Title: Akkermansia muciniphila Phosphoribosylformylglycinamidine cyclo-ligase (Amuc_0457) [B2UNI3]

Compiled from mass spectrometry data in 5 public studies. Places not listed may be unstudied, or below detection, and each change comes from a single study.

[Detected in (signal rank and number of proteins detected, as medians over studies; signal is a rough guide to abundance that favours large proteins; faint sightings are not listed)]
cultured cells — no. 140 of 710 (3 studies, 130 to 260)
feces (Mus musculus with Bacteroides caecimuris with Akkermansia muciniphila) — no. 1900 of 3900 (1 study)

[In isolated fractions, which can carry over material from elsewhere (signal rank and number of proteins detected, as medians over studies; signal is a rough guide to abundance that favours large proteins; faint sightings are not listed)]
cultured cells, extracellular vesicles — no. 92 of 1200 (1 study)
cultured cells, EV-free supernatant — no. 200 of 1000 (1 study)

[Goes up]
added Akkermansia muciniphila vs Bacteroides caecimuris alone, in control mice, in feces of gnotobiotic mice colonized with Bacteroides caecimuris: quantified only in wild type, +Akkermansia (n=6)
added Akkermansia muciniphila vs Bacteroides caecimuris alone, in Hsp60-deleted mice, in feces of gnotobiotic mice colonized with Bacteroides caecimuris: quantified only in Hsp60 deletion, +Akkermansia (n=6)